## Arabidopsis thaliana NAT3 (Nucleobase-ascorbate transporter 3) [Q8GZD4]

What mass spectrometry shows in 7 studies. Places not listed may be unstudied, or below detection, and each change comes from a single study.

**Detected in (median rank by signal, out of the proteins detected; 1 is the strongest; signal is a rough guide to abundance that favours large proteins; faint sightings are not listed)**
* root — rank 3000 of 7600 (3 studies, 2700 to 3800)
* seed — rank 3900 of 7800 (1 study)

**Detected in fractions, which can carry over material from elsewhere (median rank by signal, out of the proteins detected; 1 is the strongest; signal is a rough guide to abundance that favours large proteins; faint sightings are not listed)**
* root, plasma membrane — rank 1400 of 4800 (1 study)

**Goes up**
* seeds of Arabidopsis thaliana accession Cvi-0 vs seeds of Arabidopsis thaliana accession Col-0; Cvi-0 vs Col-0, imbibed seeds, monosomal fraction: 4× (n=3)
* Arabidopsis thaliana Col-0 plants; nitrogen starvation vs control with nitrogen: 1.9× (n=4)

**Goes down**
* seeds of Arabidopsis thaliana accession Col-0; imbibed (48 h) vs after-ripened seeds, monosomal fraction: 4.5× (n=3)